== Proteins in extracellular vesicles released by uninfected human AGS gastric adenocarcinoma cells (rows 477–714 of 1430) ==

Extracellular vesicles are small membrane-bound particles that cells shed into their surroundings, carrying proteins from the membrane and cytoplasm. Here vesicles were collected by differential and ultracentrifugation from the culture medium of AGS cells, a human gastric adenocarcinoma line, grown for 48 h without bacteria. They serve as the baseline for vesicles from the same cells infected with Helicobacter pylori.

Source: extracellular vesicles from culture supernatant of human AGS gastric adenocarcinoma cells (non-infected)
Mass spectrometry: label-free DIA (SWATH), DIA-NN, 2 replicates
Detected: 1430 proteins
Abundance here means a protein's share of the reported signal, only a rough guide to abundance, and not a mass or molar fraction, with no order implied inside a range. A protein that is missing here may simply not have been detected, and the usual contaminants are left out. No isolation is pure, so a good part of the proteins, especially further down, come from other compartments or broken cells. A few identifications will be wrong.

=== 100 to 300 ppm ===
ALDH3A1 (Aldehyde dehydrogenase, dimeric NADP-preferring) [P30838]: annotated in: cytoplasm; AP1B1 (AP-1 complex subunit beta-1) [Q10567]: annotated in: Golgi and cytoplasmic vesicle; AP2A1 (AP-2 complex subunit alpha-1) [O95782]: annotated in: cell membrane and membrane; ARPC4 (Actin-related protein 2/3 complex subunit 4) [P59998]: annotated in: cytoplasm and cytoskeleton; ATP6V1A (V-type proton ATPase catalytic subunit A) [P38606]: annotated in: cytoplasm and cytosol; BMP1 (Bone morphogenetic protein 1) [P13497]: annotated in: Golgi and secreted; CD47 (Leukocyte surface antigen CD47) [Q08722]: annotated in: cell membrane; CHMP1B (Charged multivesicular body protein 1b) [Q7LBR1]: annotated in: cytoplasm and cytosol; CHMP4A (Charged multivesicular body protein 4a) [Q9BY43]: annotated in: cytoplasmic vesicle membrane and late endosome membrane; CLTA (Clathrin light chain A) [P09496]: annotated in: cytoplasmic vesicle membrane and membrane; COPB1 (Coatomer subunit beta) [P53618]: annotated in: cytoplasm and Golgi; CPSF1 (Cleavage and polyadenylation specificity factor subunit 1) [Q10570]: annotated in: nucleus and nucleoplasm; CRABP2 (Cellular retinoic acid-binding protein 2) [P29373]: annotated in: cytoplasm and endoplasmic reticulum; CYRIB (CYFIP-related Rac1 interactor B) [Q9NUQ9]: annotated in: membrane and mitochondrion; DDX21 (Nucleolar RNA helicase 2) [Q9NR30]: annotated in: nucleus and nucleolus; DNAJC9 (DnaJ homolog subfamily C member 9) [Q8WXX5]: annotated in: nucleus and cytoplasm; DSTN (Destrin) [P60981]; EGFR (Epidermal growth factor receptor) [P00533]: annotated in: cell membrane and endoplasmic reticulum; EIF3A (Eukaryotic translation initiation factor 3 subunit A) [Q14152]: annotated in: cytoplasm.
EIF3L (Eukaryotic translation initiation factor 3 subunit L) [Q9Y262]: annotated in: cytoplasm; FKBP1A (Peptidyl-prolyl cis-trans isomerase FKBP1A) [P62942]: annotated in: cytoplasm and cytosol; GALC (Galactocerebrosidase) [P54803]: annotated in: lysosome; GARS1 (Glycine--tRNA ligase) [P41250]: annotated in: cytoplasm and cell projection; GIPC1 (PDZ domain-containing protein GIPC1) [O14908]: annotated in: cytoplasm and membrane; H2AC4/H2AC25/H2AC6 (Histone H2A type 1-B/E) [P04908]: annotated in: nucleus and chromosome; H2AZ1/H2AZ2 (Histone H2A.Z) [P0C0S5]: annotated in: nucleus and chromosome; HEXB (Beta-hexosaminidase subunit beta) [P07686]: annotated in: lysosome and cytoplasmic vesicle; HNRNPL (Heterogeneous nuclear ribonucleoprotein L) [P14866]: annotated in: nucleus and nucleoplasm; HS3ST1 (Heparan sulfate glucosamine 3-O-sulfotransferase 1) [O14792]: annotated in: Golgi; LLGL2 (LLGL scribble cell polarity complex component 2) [Q6P1M3]: annotated in: cytoplasm; MDH1 (Malate dehydrogenase, cytoplasmic) [P40925]: annotated in: cytoplasm and cytosol; MVB12A (Multivesicular body subunit 12A) [Q96EY5]: annotated in: cytoplasm and nucleus; NAA15 (N-alpha-acetyltransferase 15, NatA auxiliary subunit) [Q9BXJ9]: annotated in: cytoplasm and nucleus; NARS1 (Asparagine--tRNA ligase, cytoplasmic) [O43776]: annotated in: cytoplasm; OASL (2'-5'-oligoadenylate synthase-like protein) [Q15646]: annotated in: nucleus and nucleolus; PAICS (Bifunctional phosphoribosylaminoimidazole carboxylase/phosphoribosylaminoimidazole succinocarboxamide synthetase) [P22234]; PCSK5 (Proprotein convertase subtilisin/kexin type 5) [Q92824]: annotated in: secreted and endomembrane system; PGM2L1 (Glucose 1,6-bisphosphate synthase) [Q6PCE3]: annotated in: cytoplasm and cytosol.
PGRMC1 (Membrane-associated progesterone receptor component 1) [O00264]: annotated in: microsome membrane and smooth endoplasmic reticulum membrane; PLCD3 (1-phosphatidylinositol 4,5-bisphosphate phosphodiesterase delta-3) [Q8N3E9]: annotated in: membrane and cytoplasm; PLTP (Phospholipid transfer protein) [P55058]: annotated in: secreted and nucleus; PLXNB2 (Plexin-B2) [O15031]: annotated in: cell membrane; PPP1CA (Serine/threonine-protein phosphatase PP1-alpha catalytic subunit) [P62136]: annotated in: cytoplasm and nucleus; PPP1R13L (RelA-associated inhibitor) [Q8WUF5]: annotated in: cytoplasm and nucleus; PRKDC (DNA-dependent protein kinase catalytic subunit) [P78527]: annotated in: nucleus and nucleolus; PRMT5 (Protein arginine N-methyltransferase 5) [O14744]: annotated in: cytoplasm and nucleus; PRPF8 (Pre-mRNA-processing-splicing factor 8) [Q6P2Q9]: annotated in: nucleus; PRPS2 (Ribose-phosphate pyrophosphokinase 2) [P11908]; PSMB9 (Proteasome subunit beta type-9) [P28065]: annotated in: cytoplasm and nucleus; PSMC1 (26S proteasome regulatory subunit 4) [P62191]: annotated in: cytoplasm and nucleus; PSMD3 (26S proteasome non-ATPase regulatory subunit 3) [O43242]; PSMD7 (26S proteasome non-ATPase regulatory subunit 7) [P51665]; PTPRA (Receptor-type tyrosine-protein phosphatase alpha) [P18433]: annotated in: cell membrane and cell junction; RAB35 (Ras-related protein Rab-35) [Q15286]: annotated in: cell membrane and membrane; RAB7A (Ras-related protein Rab-7a) [P51149]: annotated in: cytoplasmic vesicle and phagosome membrane; RBBP4 (Histone-binding protein RBBP4) [Q09028]: annotated in: nucleus and chromosome; RNPS1 (RNA-binding protein with serine-rich domain 1) [Q15287]: annotated in: nucleus and cytoplasm.
RPS14 (Small ribosomal subunit protein uS11) [P62263]: annotated in: cytoplasm and nucleus; RPS20 (Small ribosomal subunit protein uS10) [P60866]: annotated in: cytoplasm; RPS5 (Small ribosomal subunit protein uS7) [P46782]: annotated in: cytoplasm and nucleus; SAFB2 (Scaffold attachment factor B2) [Q14151]: annotated in: cytoplasm and nucleus; SEMA3F (Semaphorin-3F) [Q13275]: annotated in: secreted; SF3B2 (Splicing factor 3B subunit 2) [Q13435]: annotated in: nucleus; SLC1A4 (Neutral amino acid transporter A) [P43007]: annotated in: membrane and melanosome; SMC1A (Structural maintenance of chromosomes protein 1A) [Q14683]: annotated in: nucleus and chromosome; SND1 (Staphylococcal nuclease domain-containing protein 1) [Q7KZF4]: annotated in: cytoplasm and nucleus; SNRPD2 (Small nuclear ribonucleoprotein Sm D2) [P62316]: annotated in: cytoplasm and cytosol; STXBP2 (Syntaxin-binding protein 2) [Q15833]; SUB1 (Activated RNA polymerase II transcriptional coactivator p15) [P53999]: annotated in: nucleus; SYNCRIP (Heterogeneous nuclear ribonucleoprotein Q) [O60506]: annotated in: cytoplasm and microsome; TLN1 (Talin-1) [Q9Y490]: annotated in: cell projection and ruffle membrane; TM9SF3 (Transmembrane 9 superfamily member 3) [Q9HD45]: annotated in: membrane; TXN (Thioredoxin) [P10599]: annotated in: nucleus and cytoplasm; UGDH (UDP-glucose 6-dehydrogenase) [O60701]; VPS37B (Vacuolar protein sorting-associated protein 37B) [Q9H9H4]: annotated in: late endosome membrane.

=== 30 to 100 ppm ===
ACOT7 (Cytosolic acyl coenzyme A thioester hydrolase) [O00154]: annotated in: cytoplasm and cytosol; ADAM15 (Disintegrin and metalloproteinase domain-containing protein 15) [Q13444]: annotated in: endomembrane system and cell junction; ALDH7A1 (Alpha-aminoadipic semialdehyde dehydrogenase) [P49419]: annotated in: cytoplasm and cytosol; AP1M2 (AP-1 complex subunit mu-2) [Q9Y6Q5]: annotated in: Golgi and cytoplasmic vesicle; APP (Amyloid-beta precursor protein) [P05067]: annotated in: cell membrane and membrane; ARCN1 (Coatomer subunit delta) [P48444]: annotated in: cytoplasm and Golgi; ARPC2 (Actin-related protein 2/3 complex subunit 2) [O15144]: annotated in: cytoplasm and cytoskeleton; ATIC (Bifunctional purine biosynthesis protein ATIC) [P31939]: annotated in: cytoplasm and cytosol; B2M (Beta-2-microglobulin) [P61769]: annotated in: secreted and cell surface; BAIAP2L1 (BAR/IMD domain-containing adapter protein 2-like 1) [Q9UHR4]: annotated in: cytoplasm and cytoskeleton; BLVRB (Flavin reductase (NADPH)) [P30043]: annotated in: cytoplasm; CAD (Multifunctional protein CAD) [P27708]: annotated in: cytoplasm and nucleus; CAMK2D (Calcium/calmodulin-dependent protein kinase type II subunit delta) [Q13557]: annotated in: cell membrane and sarcolemma; CAND1 (Cullin-associated NEDD8-dissociated protein 1) [Q86VP6]: annotated in: cytoplasm and nucleus; CAP1 (Adenylyl cyclase-associated protein 1) [Q01518]: annotated in: cell membrane; CAPG (Macrophage-capping protein) [P40121]: annotated in: nucleus and cytoplasm; CAPZA1 (F-actin-capping protein subunit alpha-1) [P52907]: annotated in: cytoplasm and cytoskeleton; CASK (Peripheral plasma membrane protein CASK) [O14936]: annotated in: nucleus and cytoplasm; CC2D1A (Coiled-coil and C2 domain-containing protein 1A) [Q6P1N0]: annotated in: cytoplasm and nucleus; CCN1 (CCN family member 1) [O00622]: annotated in: secreted; CCN2 (CCN family member 2) [P29279]: annotated in: secreted and extracellular space; CHMP2B (Charged multivesicular body protein 2b) [Q9UQN3]: annotated in: cytoplasm and cytosol; CHMP4C (Charged multivesicular body protein 4c) [Q96CF2]: annotated in: cytoplasm and cytosol; CLDN7 (Claudin-7) [O95471]: annotated in: cell membrane and basolateral cell membrane; COPE (Coatomer subunit epsilon) [O14579]: annotated in: cytoplasm and Golgi; CORO1B (Coronin-1B) [Q9BR76]: annotated in: cytoplasm and cytoskeleton; CPNE1 (Copine-1) [Q99829]: annotated in: nucleus and cytoplasm; CPVL (Probable serine carboxypeptidase CPVL) [Q9H3G5]; CS (Citrate synthase, mitochondrial) [O75390]: annotated in: mitochondrion.
CSNK2A1/CSNK2A3 (Casein kinase II subunit alpha) [P68400]: annotated in: nucleus; CTBP1 (C-terminal-binding protein 1) [Q13363]: annotated in: cytoplasm and nucleus; CXCL16 (C-X-C motif chemokine 16) [Q9H2A7]: annotated in: cell membrane and secreted; DDAH2 (Putative hydrolase DDAH2) [O95865]: annotated in: cytoplasm and mitochondrion; DDX1 (ATP-dependent RNA helicase DDX1) [Q92499]: annotated in: nucleus and cytoplasm; DEK (Protein DEK) [P35659]: annotated in: nucleus; DNAJB1 (DnaJ homolog subfamily B member 1) [P25685]: annotated in: cytoplasm and nucleus; DNPEP (Aspartyl aminopeptidase) [Q9ULA0]: annotated in: cytoplasm; DSP (Desmoplakin) [P15924]: annotated in: cell junction and desmosome; ECM1 (Extracellular matrix protein 1) [Q16610]: annotated in: secreted and extracellular space; EEF1D (Elongation factor 1-delta) [P29692]: annotated in: nucleus; EHD2 (EH domain-containing protein 2) [Q9NZN4]: annotated in: cell membrane and membrane; EIF2S2 (Eukaryotic translation initiation factor 2 subunit 2) [P20042]: annotated in: cytoplasm and cytosol; EIF3D (Eukaryotic translation initiation factor 3 subunit D) [O15371]: annotated in: cytoplasm; EIF3E (Eukaryotic translation initiation factor 3 subunit E) [P60228]: annotated in: cytoplasm and nucleus; EML2 (Echinoderm microtubule-associated protein-like 2) [O95834]: annotated in: cytoplasm and cytoskeleton; EPHA1 (Ephrin type-A receptor 1) [P21709]: annotated in: cell membrane; ETHE1 (Persulfide dioxygenase ETHE1, mitochondrial) [O95571]: annotated in: cytoplasm and nucleus; EXT1 (Exostosin-1) [Q16394]: annotated in: Golgi and endoplasmic reticulum; FARSA (Phenylalanine--tRNA ligase alpha subunit) [Q9Y285]: annotated in: cytoplasm; FTL (Ferritin light chain) [P02792]: annotated in: cytoplasmic vesicle and autophagosome; GALNT2 (Polypeptide N-acetylgalactosaminyltransferase 2) [Q10471]: annotated in: Golgi and secreted; GAR1 (H/ACA ribonucleoprotein complex subunit 1) [Q9NY12]: annotated in: nucleus and nucleolus; GBA1 (Lysosomal acid glucosylceramidase) [P04062]: annotated in: lysosome; GDI1 (Rab GDP dissociation inhibitor alpha) [P31150]: annotated in: cytoplasm and Golgi; GFPT1 (Glutamine--fructose-6-phosphate aminotransferase [isomerizing] 1) [Q06210]; GMPPB (Mannose-1-phosphate guanylyltransferase catalytic subunit beta) [Q9Y5P6]: annotated in: cytoplasm; GMPS (GMP synthase [glutamine-hydrolyzing]) [P49915]: annotated in: cytoplasm and cytosol; GOT1 (Aspartate aminotransferase, cytoplasmic) [P17174]: annotated in: cytoplasm.
GPRC5C (G-protein coupled receptor family C group 5 member C) [Q9NQ84]: annotated in: cell membrane and cytoplasmic vesicle membrane; GSK3B (Glycogen synthase kinase-3 beta) [P49841]: annotated in: cytoplasm and nucleus; GSR (Glutathione reductase, mitochondrial) [P00390]: annotated in: mitochondrion and cytoplasm; GSS (Glutathione synthetase) [P48637]; GSTO1 (Glutathione S-transferase omega-1) [P78417]: annotated in: cytoplasm and cytosol; HMGA1 (High mobility group protein HMG-I/HMG-Y) [P17096]: annotated in: nucleus and chromosome; HNRNPK (Heterogeneous nuclear ribonucleoprotein K) [P61978]: annotated in: cytoplasm and nucleus; HNRNPR (Heterogeneous nuclear ribonucleoprotein R) [O43390]: annotated in: nucleus and microsome; HNRNPUL2 (Heterogeneous nuclear ribonucleoprotein U-like protein 2) [Q1KMD3]: annotated in: nucleus; HP1BP3 (Heterochromatin protein 1-binding protein 3) [Q5SSJ5]: annotated in: nucleus and chromosome; HPRT1 (Hypoxanthine-guanine phosphoribosyltransferase) [P00492]: annotated in: cytoplasm; IGF2R (Cation-independent mannose-6-phosphate receptor) [P11717]: annotated in: Golgi and endosome membrane; ILF2 (Interleukin enhancer-binding factor 2) [Q12905]: annotated in: nucleus and nucleolus; INHBE (Inhibin beta E chain) [P58166]: annotated in: secreted; LDLR (Low-density lipoprotein receptor) [P01130]: annotated in: cell membrane and membrane; LGALS1 (Galectin-1) [P09382]: annotated in: secreted and extracellular space; LRRC47 (Leucine-rich repeat-containing protein 47) [Q8N1G4]; LUC7L2 (Putative RNA-binding protein Luc7-like 2) [Q9Y383]: annotated in: nucleus and nucleoplasm; LYN (Tyrosine-protein kinase Lyn) [P07948]: annotated in: cell membrane and nucleus; MMP14 (Matrix metalloproteinase-14) [P50281]: annotated in: cell membrane and melanosome; MOV10 (Helicase MOV-10) [Q9HCE1]: annotated in: cytoplasm and p-body; MTA2 (Metastasis-associated protein MTA2) [O94776]: annotated in: nucleus; MYO6 (Unconventional myosin-VI) [Q9UM54]: annotated in: Golgi and nucleus; NAT10 (RNA cytidine acetyltransferase) [Q9H0A0]: annotated in: nucleus and nucleolus; NCKAP1 (Nck-associated protein 1) [Q9Y2A7]: annotated in: cell membrane and cell projection; NCSTN (Nicastrin) [Q92542]: annotated in: membrane and cytoplasmic vesicle membrane; NIT1 (Deaminated glutathione amidase) [Q86X76]: annotated in: mitochondrion and cytoplasm; NPEPPS (Puromycin-sensitive aminopeptidase) [P55786]: annotated in: cytoplasm and cytosol; NPM1 (Nucleophosmin) [P06748]: annotated in: nucleus and nucleolus.
NPTN (Neuroplastin) [Q9Y639]: annotated in: cell membrane and postsynaptic density; NUTF2 (Nuclear transport factor 2) [P61970]: annotated in: cytoplasm and cytosol; OAS3 (2'-5'-oligoadenylate synthase 3) [Q9Y6K5]: annotated in: cytoplasm and nucleus; OCLN (Occludin) [Q16625]: annotated in: cell membrane and cell junction; P4HB (Protein disulfide-isomerase) [P07237]: annotated in: endoplasmic reticulum and melanosome; PAFAH1B1 (Platelet-activating factor acetylhydrolase IB subunit beta) [P43034]: annotated in: cytoplasm and cytoskeleton; PAFAH1B3 (Platelet-activating factor acetylhydrolase IB subunit alpha1) [Q15102]: annotated in: cytoplasm; PARP1 (Poly [ADP-ribose] polymerase 1) [P09874]: annotated in: chromosome and nucleus; PDIA6 (Protein disulfide-isomerase A6) [Q15084]: annotated in: endoplasmic reticulum and cell membrane; PGAM1 (Phosphoglycerate mutase 1) [P18669]; PGD (6-phosphogluconate dehydrogenase, decarboxylating) [P52209]: annotated in: cytoplasm; PGLS (6-phosphogluconolactonase) [O95336]: annotated in: cytoplasm; PHF5A (PHD finger-like domain-containing protein 5A) [Q7RTV0]: annotated in: nucleus; PKP2 (Plakophilin-2) [Q99959]: annotated in: nucleus and cell junction; POP1 (Ribonucleases P/MRP protein subunit POP1) [Q99575]: annotated in: nucleus and nucleolus; PPA2 (Inorganic pyrophosphatase 2, mitochondrial) [Q9H2U2]: annotated in: mitochondrion; PPP1CB (Serine/threonine-protein phosphatase PP1-beta catalytic subunit) [P62140]: annotated in: cytoplasm and nucleus; PPP2R2A (Serine/threonine-protein phosphatase 2A 55 kDa regulatory subunit B alpha isoform) [P63151]; PRPF4 (U4/U6 small nuclear ribonucleoprotein Prp4) [O43172]: annotated in: nucleus; PRPF40A (Pre-mRNA-processing factor 40 homolog A) [O75400]: annotated in: nucleus; PSAT1 (Phosphoserine aminotransferase) [Q9Y617]; PSEN1 (Presenilin-1) [P49768]: annotated in: endoplasmic reticulum and Golgi; PSMB7 (Proteasome subunit beta type-7) [Q99436]: annotated in: cytoplasm and nucleus; PSMB8 (Proteasome subunit beta type-8) [P28062]: annotated in: cytoplasm and nucleus; QARS1 (Glutamine--tRNA ligase) [P47897]: annotated in: cytoplasm and cytosol; RAB2A (Ras-related protein Rab-2A) [P61019]: annotated in: endoplasmic reticulum and melanosome; RAB6A (Ras-related protein Rab-6A) [P20340]: annotated in: Golgi and cytoplasmic vesicle; RBM25 (RNA-binding protein 25) [P49756]: annotated in: nucleus and cytoplasm; RCC1 (Regulator of chromosome condensation) [P18754]: annotated in: nucleus and chromosome.
RNH1 (Ribonuclease inhibitor) [P13489]: annotated in: cytoplasm and nucleus; RNPEP (Aminopeptidase B) [Q9H4A4]: annotated in: secreted; RPL11 (Large ribosomal subunit protein uL5) [P62913]: annotated in: nucleus and nucleolus; RPL17 (Large ribosomal subunit protein uL22) [P18621]: annotated in: cytoplasm; RPS17 (Small ribosomal subunit protein eS17) [P08708]: annotated in: cytoplasm and nucleus; RPS21 (Small ribosomal subunit protein eS21) [P63220]: annotated in: cytoplasm and cytosol; RPS24 (Small ribosomal subunit protein eS24) [P62847]: annotated in: cytoplasm and nucleus; RPS7 (Small ribosomal subunit protein eS7) [P62081]: annotated in: cytoplasm and cytoskeleton; RRBP1 (Ribosome-binding protein 1) [Q9P2E9]: annotated in: endoplasmic reticulum; S100A10 (Protein S100-A10) [P60903]; S100A14 (Protein S100-A14) [Q9HCY8]: annotated in: cytoplasm; SAMHD1 (Deoxynucleoside triphosphate triphosphohydrolase SAMHD1) [Q9Y3Z3]: annotated in: nucleus and chromosome; SCAMP3 (Secretory carrier-associated membrane protein 3) [O14828]: annotated in: membrane; SEC31A (Protein transport protein Sec31A) [O94979]: annotated in: cytoplasm and cytoplasmic vesicle; SERPINB1 (Leukocyte elastase inhibitor) [P30740]: annotated in: secreted and cytoplasm; SERPINH1 (Serpin H1) [P50454]: annotated in: endoplasmic reticulum; SHC1 (SHC-transforming protein 1) [P29353]: annotated in: cytoplasm and cell junction; SLC12A4 (Solute carrier family 12 member 4) [Q9UP95]: annotated in: cell membrane; SLC16A3 (Monocarboxylate transporter 4) [O15427]: annotated in: cell membrane and basolateral cell membrane; SNRPF (Small nuclear ribonucleoprotein F) [P62306]: annotated in: cytoplasm and cytosol; SORL1 (Sortilin-related receptor) [Q92673]: annotated in: Golgi and endosome membrane; SPTBN1 (Spectrin beta chain, non-erythrocytic 1) [Q01082]: annotated in: cytoplasm and cytoskeleton; SRGAP2 (SLIT-ROBO Rho GTPase-activating protein 2) [O75044]: annotated in: cell membrane and cell projection; SRP14 (Signal recognition particle 14 kDa protein) [P37108]: annotated in: cytoplasm; SRSF7 (Serine/arginine-rich splicing factor 7) [Q16629]: annotated in: nucleus and cytoplasm; ST14 (Suppressor of tumorigenicity 14 protein) [Q9Y5Y6]: annotated in: membrane; STAMBP (STAM-binding protein) [O95630]: annotated in: nucleus and membrane; STX4 (Syntaxin-4) [Q12846]: annotated in: cell membrane and cell projection; STXBP3 (Syntaxin-binding protein 3) [O00186]: annotated in: cytoplasm and cytosol.
TM9SF4 (Transmembrane 9 superfamily member 4) [Q92544]: annotated in: membrane and Golgi; TPP1 (Tripeptidyl-peptidase 1) [O14773]: annotated in: lysosome and melanosome; TRAPPC3 (Trafficking protein particle complex subunit 3) [O43617]: annotated in: Golgi and endoplasmic reticulum; TRIM28 (Transcription intermediary factor 1-beta) [Q13263]: annotated in: nucleus; TRMT6 (tRNA (adenine(58)-N(1))-methyltransferase non-catalytic subunit TRM6) [Q9UJA5]: annotated in: nucleus; TUBG1 (Tubulin gamma-1 chain) [P23258]: annotated in: cytoplasm and cytoskeleton; TYMP (Thymidine phosphorylase) [P19971]; UBA2 (SUMO-activating enzyme subunit 2) [Q9UBT2]: annotated in: cytoplasm and nucleus; UBE2M (NEDD8-conjugating enzyme Ubc12) [P61081]; UBE2V1 (Ubiquitin-conjugating enzyme E2 variant 1) [Q13404]: annotated in: nucleus; UBR4 (E3 ubiquitin-protein ligase UBR4) [Q5T4S7]: annotated in: cytoplasm and cytoskeleton; USO1 (General vesicular transport factor p115) [O60763]: annotated in: cytoplasm and cytosol; VASP (Vasodilator-stimulated phosphoprotein) [P50552]: annotated in: cytoplasm and cytoskeleton; VPS37C (Vacuolar protein sorting-associated protein 37C) [A5D8V6]: annotated in: late endosome membrane; WASF2 (Actin-binding protein WASF2) [Q9Y6W5]: annotated in: cytoplasm and cytoskeleton; XPO7 (Exportin-7) [Q9UIA9]: annotated in: cytoplasm and nucleus; YWHAG (14-3-3 protein gamma) [P61981]: annotated in: cytoplasm and cytosol; YWHAQ (14-3-3 protein theta) [P27348]: annotated in: cytoplasm.